**Toxoplasma gondii TGGT1_202870 SAP domain-containing protein [S7W3P9]**

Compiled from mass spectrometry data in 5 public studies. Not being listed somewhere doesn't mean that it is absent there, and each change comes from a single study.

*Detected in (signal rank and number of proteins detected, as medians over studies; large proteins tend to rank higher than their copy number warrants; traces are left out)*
- tachyzoites: rank 790 of 4400 (3 studies, 560 to 880)
- cultured cells: rank 660 of 2600 (1 study)

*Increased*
- cultured human cells; Toxoplasma gondii infection vs uninfected: quantified only in infected (n=6)